Drosophila melanogaster Qsox2, Sulfhydryl oxidase

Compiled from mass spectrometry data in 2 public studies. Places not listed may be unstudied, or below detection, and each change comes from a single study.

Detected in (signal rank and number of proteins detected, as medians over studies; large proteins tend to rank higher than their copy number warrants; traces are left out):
- prepupa — #4400 of 6900 (1 study)

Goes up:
- POLγ exonuclease-deficient mtDNA mutator vs tamas wild-type control [whole third instar Drosophila melanogaster larvae]: 2-fold (n=4)

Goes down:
- heterozygous atg2 mutation vs mtDNA mutator alone [whole third instar Drosophila melanogaster larvae]: 1.6-fold (n=4)
- heterozygous dilp1 mutation vs mtDNA mutator alone [whole third instar Drosophila melanogaster larvae]: 1.7-fold (n=4)